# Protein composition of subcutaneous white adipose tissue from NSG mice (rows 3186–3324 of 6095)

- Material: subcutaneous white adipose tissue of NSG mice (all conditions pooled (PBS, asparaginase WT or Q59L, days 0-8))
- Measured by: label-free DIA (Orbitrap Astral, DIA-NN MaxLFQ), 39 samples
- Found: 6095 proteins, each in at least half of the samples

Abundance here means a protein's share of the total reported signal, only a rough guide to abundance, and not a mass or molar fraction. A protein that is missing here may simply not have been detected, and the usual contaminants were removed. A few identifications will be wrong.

gene	protein	amount (ppm)	detected_in
Exosc10	Exosome complex component 10	29	39/39
Mocs2	Molybdopterin synthase catalytic subunit	29	39/39
Nup58	Nucleoporin p58/p45	29	39/39
Plcb1	1-phosphatidylinositol 4,5-bisphosphate phosphodiesterase beta-1	29	39/39
Tp53bp1	TP53-binding protein 1	29	34/39
Cgnl1	Cingulin-like protein 1	29	39/39
Gbp6	Guanylate-binding protein 6	29	35/39
Rnasel	2-5A-dependent ribonuclease	29	39/39
Pfkfb3	6-phosphofructo-2-kinase/fructose-2,6-biphosphatase 3	29	39/39
Lemd2	LEM domain-containing protein 2	29	39/39
Dip2b	Disco-interacting protein 2 homolog B	29	39/39
Manba	Beta-mannosidase	29	39/39
Npr3	Atrial natriuretic peptide receptor 3	29	39/39
Pank4	4'-phosphopantetheine phosphatase	29	39/39
Dennd4c	DENN domain-containing protein 4C	29	38/39
Aldh18a1	Delta-1-pyrroline-5-carboxylate synthase	29	39/39
Rnf214	RING finger protein 214	29	39/39
Pm20d1	N-fatty-acyl-amino acid synthase/hydrolase PM20D1	29	39/39
Ctr9	RNA polymerase-associated protein CTR9 homolog	29	33/39
Ybx1	Y-box-binding protein 1	29	38/39
Ankrd44	Serine/threonine-protein phosphatase 6 regulatory ankyrin repeat subunit B	29	39/39
Htra3	Serine protease HTRA3	29	31/39
Slc66a3	Solute carrier family 66 member 3	29	36/39
Ltbp4	Latent-transforming growth factor beta-binding protein 4	29	37/39
C5ar1	C5a anaphylatoxin chemotactic receptor 1	29	38/39
Sec24d	SEC24 homolog D, COPII coat complex component	29	38/39
Golga7	Golgin subfamily A member 7	29	36/39
Sec23b	Protein transport protein Sec23B	29	39/39
Fam114a1	Protein Noxp20	29	39/39
Mndal	Myeloid cell nuclear differentiation antigen-like protein	29	39/39
Ctdp1	RNA polymerase II subunit A C-terminal domain phosphatase	29	35/39
Glrx5	Glutaredoxin-related protein 5, mitochondrial	29	39/39
Sec61g	Protein transport protein Sec61 subunit gamma	29	39/39
Akr1b7	Aldo-keto reductase family 1 member B7	29	22/39
Phykpl	5-phosphohydroxy-L-lysine phospho-lyase	29	39/39
Gpc4	Glypican-4	29	39/39
Apob	Apolipoprotein B-100	29	36/39
Syk	Tyrosine-protein kinase SYK	29	39/39
RtcA	RNA 3'-terminal phosphate cyclase	28	39/39
Cbx5	Chromobox protein homolog 5	28	38/39
Alox5ap	Arachidonate 5-lipoxygenase-activating protein	28	30/39
Dyrk1a	Dual specificity tyrosine-phosphorylation-regulated kinase 1A	28	32/39
Msh2	DNA mismatch repair protein Msh2	28	32/39
Fli1	Friend leukemia integration 1 transcription factor	28	39/39
Tssc4	U5 small nuclear ribonucleoprotein TSSC4	28	39/39
Mapre2	Microtubule-associated protein RP/EB family member 2	28	39/39
Ppie	Peptidyl-prolyl cis-trans isomerase E	28	39/39
Vps18	Vacuolar protein sorting-associated protein 18 homolog	28	37/39
Akap13	A-kinase anchor protein 13	28	39/39
Isyna1	Inositol-3-phosphate synthase 1	28	38/39
Lmf2	Lipase maturation factor 2	28	38/39
Zpr1	Zinc finger protein ZPR1	28	39/39
Pcp4l1	Purkinje cell protein 4-like protein 1	28	37/39
Smtn	Smoothelin	28	39/39
Vti1a	Vesicle transport through interaction with t-SNAREs homolog 1A	28	37/39
Arih1	E3 ubiquitin-protein ligase ARIH1	28	37/39
Raph1	Ras association (RalGDS/AF-6) and pleckstrin homology domains 1	28	39/39
Gsk3b	Glycogen synthase kinase-3 beta	28	39/39
Sowahc	Ankyrin repeat domain-containing protein SOWAHC	28	38/39
Dnm3	Dynamin-3	28	39/39
Cdkn1b	Cyclin-dependent kinase inhibitor 1B	28	39/39
Vps37c	Vacuolar protein sorting-associated protein 37C	28	39/39
Elp2	Elongator complex protein 2	28	39/39
Appl2	DCC-interacting protein 13-beta	28	39/39
Endod1	Endonuclease domain-containing 1 protein	28	39/39
Evl	Ena/VASP-like protein	28	38/39
Tbc1d17	TBC1 domain family member 17	28	39/39
Znrf2	E3 ubiquitin-protein ligase ZNRF2	28	39/39
Cst6	Cystatin E/M	28	36/39
Atp6v1g1	V-type proton ATPase subunit G 1	28	39/39
Pacsin3	Protein kinase C and casein kinase II substrate protein 3	28	39/39
Zfr	Zinc finger RNA-binding protein	28	39/39
Dnaaf10	Dynein axonemal assembly factor 10	28	39/39
Mcur1	Mitochondrial calcium uniporter regulator 1	28	39/39
Oma1	Metalloendopeptidase OMA1, mitochondrial	28	37/39
Ifi202	Interferon-activable protein 202	28	39/39
Prkacb	cAMP-dependent protein kinase catalytic subunit beta	28	39/39
Mapt	Microtubule-associated protein tau	28	39/39
Chlsn	Cholesin	28	38/39
Emilin1	EMILIN-1	28	38/39
Tfip11	Tuftelin-interacting protein 11	28	38/39
Wdr44	WD repeat-containing protein 44	28	39/39
Ehmt1	Histone-lysine N-methyltransferase EHMT1	28	21/39
Gatad2b	Transcriptional repressor p66-beta	28	39/39
Cdc5l	Cell division cycle 5-like protein	28	39/39
Elmo1	Engulfment and cell motility protein 1	28	39/39
Sptlc2	Serine palmitoyltransferase 2	28	32/39
Hemk2	Methyltransferase HEMK2	28	39/39
Mrps34	Small ribosomal subunit protein mS34	28	38/39
Tax1bp1	Tax1-binding protein 1 homolog	28	39/39
Sqstm1	Sequestosome-1	28	39/39
Exoc1	Exocyst complex component 1	28	38/39
Pdcl3	Phosducin-like protein 3	28	39/39
Clip2	CAP-Gly domain-containing linker protein 2	28	39/39
Prrx1	Paired mesoderm homeobox protein 1	28	39/39
Cnpy3	Protein canopy homolog 3	28	39/39
Hectd3	E3 ubiquitin-protein ligase HECTD3	28	39/39
Gmfg	Glia maturation factor gamma	28	39/39
Mink1	Misshapen-like kinase 1	28	39/39
Cnrip1	CB1 cannabinoid receptor-interacting protein 1	28	29/39
Fmnl3	Formin-like protein 3	28	32/39
Edc3	Enhancer of mRNA-decapping protein 3	28	36/39
Masp1	Mannan-binding lectin serine protease 1	28	37/39
Sacs	Sacsin	28	23/39
Abi3	ABI gene family member 3	28	36/39
Setd7	Histone-lysine N-methyltransferase SETD7	28	37/39
Polr2a	DNA-directed RNA polymerase II subunit RPB1	28	39/39
Chmp2a	Charged multivesicular body protein 2a	28	39/39
Psmd10	26S proteasome non-ATPase regulatory subunit 10	28	39/39
Dis3l2	DIS3-like exonuclease 2	28	39/39
Fhl3	Four and a half LIM domains protein 3	28	39/39
Exoc8	Exocyst complex component 8	28	38/39
Nudcd3	NudC domain-containing protein 3	28	39/39
Prpf4	U4/U6 small nuclear ribonucleoprotein Prp4	28	38/39
Mrpl19	Large ribosomal subunit protein bL19m	28	39/39
Shc1	SHC-transforming protein 1	28	39/39
Shtn1	Shootin-1	28	39/39
Tmx4	Thioredoxin-related transmembrane protein 4	28	37/39
Pggt1b	Geranylgeranyl transferase type-1 subunit beta	28	38/39
Ddrgk1	DDRGK domain-containing protein 1	27	38/39
Ghr	Growth hormone receptor	27	38/39
Akap8	A-kinase anchor protein 8	27	39/39
Gla	Alpha-galactosidase A	27	39/39
Mrpl41	Large ribosomal subunit protein mL41	27	39/39
Sdf4	45 kDa calcium-binding protein	27	39/39
Epn2	Epsin-2	27	39/39
Snrpb	Small nuclear ribonucleoprotein-associated protein B	27	39/39
Luc7l3	Luc7-like protein 3	27	38/39
Sipa1	Signal-induced proliferation-associated protein 1	27	39/39
Fntb	Protein farnesyltransferase subunit beta	27	39/39
Mapkapk2	MAP kinase-activated protein kinase 2	27	39/39
Coq10a	Coenzyme Q-binding protein COQ10 homolog B, mitochondrial	27	39/39
Ubxn1	UBX domain-containing protein 1	27	39/39
Znf326	DBIRD complex subunit ZNF326	27	39/39
Tcof1	Treacle protein	27	39/39
Pnn	Pinin	27	39/39
Ncf2	Neutrophil cytosol factor 2	27	38/39
Fmnl1	Formin-like protein 1	27	37/39
Acsm3	Acyl-coenzyme A synthetase ACSM3, mitochondrial	27	38/39